## Mus musculus Poly(rC)-binding protein 4 (Pcbp4)

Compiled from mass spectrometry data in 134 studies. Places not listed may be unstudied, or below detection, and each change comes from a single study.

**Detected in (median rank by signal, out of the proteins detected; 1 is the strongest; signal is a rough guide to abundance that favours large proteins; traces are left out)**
- rod photoreceptors  #370 of 1100 (1 study)
- Hepa 1-6 cells  #900 of 4500 (1 study)
- head  #1300 of 5800 (1 study)
- cone photoreceptors  #630 of 1100 (1 study)
- retina  #1300 of 4400 (13 studies, middle half 1200 to 1700)
- dorsal root ganglion  #1900 of 8800 (2 studies, 1900 to 2000)
- C2C12 cells  #1800 of 7200 (1 study)
- neural stem cells  #1700 of 6500 (2 studies, 660 to 2800)
- neocortex  #1500 of 5100 (1 study)
- MutuDC cells  #1800 of 6400 (1 study)
- embryo  #1700 of 5700 (1 study)
- lung adenocarcinoma cells  #1900 of 5500 (1 study)
- somites  #2300 of 7500 (1 study)
- primary myoblasts  #1900 of 5000 (2 studies, 1300 to 2400)
- muscle satellite cells  #1400 of 2700 (1 study)
- anterior presomitic mesoderm  #2400 of 7500 (1 study)
- posterior presomitic mesoderm  #2400 of 7400 (1 study)
- retinal progenitor cells  #1900 of 4700 (1 study)
- hepatoma cells  #2600 of 8600 (1 study)
- embryonic cerebral cortex  #2200 of 6200 (2 studies, 1800 to 2600)
- NCU10K cells  #1700 of 3600 (1 study)
- Neuro-2a cells  #2500 of 6900 (3 studies, 2400 to 3100)
- astrocytes  #2500 of 6800 (2 studies, 2100 to 3000)
- muscle stem cells  #2300 of 5900 (2 studies, 1500 to 3200)
- cardiac outflow tract  #2500 of 6200 (1 study)
- cancer-associated fibroblasts  #2400 of 5500 (1 study)
- sciatic nerve  #2700 of 6700 (4 studies, 2300 to 4000)
- B16 cells  #2600 of 5600 (1 study)
- B16-F10 cells  #3000 of 7400 (1 study)
- embryonic fibroblasts  #3100 of 6700 (15 studies, middle half 2700 to 3700)
- gastruloids  #2800 of 5500 (1 study)
- lung tumor  #2800 of 5000 (2 studies, 1700 to 3900)
- cortical GFP-negative cells  #2700 of 4700 (1 study)
- embryonic stem cells  #2900 of 5000 (13 studies, middle half 2500 to 3200)
- cortical neurons (Mus musculus with West Nile virus)  #2900 of 4800 (1 study)
- neural retina  #3300 of 6200 (2 studies, 2700 to 4000)
- NSC-34 cells  #3400 of 6300 (1 study)
- inhibitory forebrain neurons  #2600 of 3800 (1 study)
- spinal cord stem cell cultures  #3700 of 7700 (1 study)
- pluripotent stem cells  #3700 of 7000 (1 study)
- hippocampal neurons  #3900 of 8000 (1 study)
- embryo head  #3800 of 7400 (1 study)
- ML-1 cells  #3800 of 7000 (1 study)
- cortical neurons  #3500 of 6000 (5 studies, 2200 to 5300)
- primary neurons  #4400 of 9200 (1 study)
- tenocytes  #3600 of 6200 (1 study)
- LLC cells  #3400 of 5500 (1 study)
- corpus callosum  #3100 of 4500 (1 study)
- brain  #4300 of 8100 (4 studies, 3000 to 5600)
- CGR8 cells  #3700 of 6000 (1 study)
- mIMCD3 cells  #3700 of 5400 (1 study)
- cerebellum  #3800 of 5700 (4 studies, 2300 to 4000)
- hippocampus  #3600 of 5200 (4 studies, 1600 to 5000)
- thalamus  #4700 of 8800 (1 study)
- heart  #4100 of 6500 (2 studies, 3900 to 4300)
- podocytes  #4400 of 7400 (1 study)
- fibroblasts  #4600 of 7900 (1 study)
- cortical astrocytes  #4300 of 6500 (1 study)
- CD8+ T cells  #4700 of 7700 (1 study)
- microglia  #4900 of 7000 (1 study)
- forebrain  #5100 of 7600 (1 study)
- brain endothelial cells  #5000 of 7200 (1 study)
- blood progenitor cells  #5500 of 8300 (1 study)
- thoracic aorta  #5500 of 7900 (1 study)
- cerebral cortex  #6000 of 8600 (1 study)

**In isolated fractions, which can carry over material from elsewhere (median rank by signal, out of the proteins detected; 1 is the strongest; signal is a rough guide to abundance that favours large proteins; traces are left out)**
- retina, membranes  #760 of 4200 (1 study)
- striatum, synaptosomes  #1100 of 7800 (1 study)
- frontal cortex, synaptosomes  #780 of 3000 (1 study)
- brain microvessels, microvascular fragments  #1700 of 9100 (1 study)
- C2C12 cells, cytoplasm  #1600 of 6900 (1 study)
- embryonic stem cells, chromatin  #2300 of 7900 (1 study)

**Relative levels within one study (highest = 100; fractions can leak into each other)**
- dorsal root ganglion 100, sciatic nerve 64, dorsal spinal cord 60
- fractions of neural stem cells: nucleus 100, whole 91, cytosol 44
- rod photoreceptors 100, cone photoreceptors 62, retina 22

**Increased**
- immortalized mouse embryonic fibroblasts | Clpp knockout plus Lonp1 knockdown vs control | quantified only in CLPP KO + LONP1 KD (n=3)
- immortalized mouse embryonic fibroblasts | Lonp1 siRNA knockdown vs non-targeting siRNA, both in Clpp knockout cells | quantified only in CLPP KO + LONP1 KD (n=3)
- mouse embryonic stem cells (E14TG2a) differentiated towards epiblast-like cells | 24 h of epiblast-like cell induction vs untreated | 4-fold (n=4)
- mouse embryonic stem cells (E14TG2a) differentiated towards epiblast-like cells | 48 h of epiblast-like cell induction vs untreated | 6.1-fold (n=4)
- mouse embryonic stem cells (E14TG2a) differentiated towards epiblast-like cells | 72 h of epiblast-like cell induction vs untreated | 11-fold (n=4)
- mouse E14Tg2a embryonic stem cells | serum/LIF steady state vs 2iL ground state | quantified only in SL steady state (n=3)
- mouse E14Tg2a embryonic stem cells | epiblast-like stem cells (72 h) vs 2iL ground state | quantified only in EpiLSC (n=3)
- mouse E14Tg2a embryonic stem cells | 2iL to serum/LIF for 3 days vs 2iL | quantified only in SL day 3 (n=3)
- mouse E14Tg2a embryonic stem cells | 2iL to serum/LIF for 7 days vs 2iL | quantified only in SL day 7 (n=3)
- epiblast-like cells differentiated for 48 h from mouse J1 embryonic stem cells vs naive mouse J1 embryonic stem cells cultured in 2i/LIF | epiblast-like cells (48 h differentiation) vs naive embryonic stem cells, both wild type | 1.7-fold (n=3)
- mouse embryonic stem cell-derived gastruloids | 48 h vs 0 h | 1.8-fold (n=3)
- mouse embryonic stem cell-derived gastruloids | 72 h vs 0 h | 3.1-fold (n=3)
- mouse embryonic stem cell-derived gastruloids | 96 h vs 0 h | 3.7-fold (n=3)
- mouse embryonic stem cell-derived gastruloids | 120 h vs 0 h | 1.9-fold (n=3)
- hearts of adult C57BL/6J mice | Alpk3 W1538X mutant (control AAV9) vs wild type | 2.2-fold (n=5)

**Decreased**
- brain of C57BL/6J mice | 4 weeks vs 1 week of age | 1.9-fold (n=9)
- chromatin purified by SPACE from 46C mouse embryonic stem cells | 2i + LIF medium vs serum + LIF medium | 2.3-fold (n=2)
- microdissected small cell lung cancer tumor areas from formalin-fixed lungs of RPF genetically engineered mice | cisplatin-treated alveolar lesions vs vehicle-treated central lesions | 6.4-fold (n=3)
- mouse embryonic fibroblast (MEF) cells | osmotic stress (sucrose 450 mosm/L, 24 h) vs control medium, both Bpgm knockdown | quantified only in siBPGM control (n=5)
- sciatic nerve of C57BL/6J mice | 14-week-old vs 4-week-old females | 1.7-fold (n=3)

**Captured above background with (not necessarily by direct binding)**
- RNA-bound peptides from brain cells of 12-week-old wild-type and R6/2 Huntington's disease model mice | UV cross-linked vs non-cross-linked, wild type | quantified only in WT UV (n=5)
- RNA-bound peptides from brain cells of 12-week-old wild-type and R6/2 Huntington's disease model mice | UV cross-linked vs non-cross-linked, R6/2 model | quantified only in HD UV (n=5)
- APEX2 proximity-labelling streptavidin pull-downs from mouse C2C12 myoblasts | Twinkle-K320E-APEX2 vs empty vector | quantified only in K320E-APEX2 (n=3)
- Cplx4 peptide affinity purifications from detergent extracts of adult mouse retina | wild-type Cplx4 peptide pull-down vs SNARE-binding-deficient mutant Cplx4 peptide pull-down | 10-fold (n=6, technical repeats)

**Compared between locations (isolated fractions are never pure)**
- Mus musculus | GFP-positive interneurons vs GFP-negative cells, both sham | 2.6-fold higher (n=6)
- Mus musculus | dorsal spinal cord vs dorsal root ganglia | 1.6-fold lower (n=6)
- FACS-sorted cells from mouse embryonic stem cell-derived gastruloids | BFP-positive vs reporter-negative cells | 2.3-fold lower (n=3)
- mouse neural stem cells | nucleus vs cytosol | 2.1-fold higher (n=4)
- Mus musculus | outer nuclear layer vs photoreceptor segments, in control mice | 2.9-fold higher (n=6)